Caenorhabditis elegans C29F7.1, CHK kinase-like domain-containing protein [O17620]

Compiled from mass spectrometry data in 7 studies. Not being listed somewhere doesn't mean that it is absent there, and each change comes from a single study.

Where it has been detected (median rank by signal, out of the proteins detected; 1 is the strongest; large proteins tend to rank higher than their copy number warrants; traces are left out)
  whole body — no. 1800 of 5100 (2 studies, 210 to 3400)
  whole organism — no. 2500 of 5200 (2 studies, 2100 to 2900)
  young adult — no. 2700 of 5200 (2 studies, 2500 to 2900)
  whole animal — no. 3600 of 6000 (1 study)

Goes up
  whole adult Caenorhabditis elegans worms fed E. coli HT115 | tif-1A RNAi vs control RNAi at adult day 12 | 2.5-fold (n=5)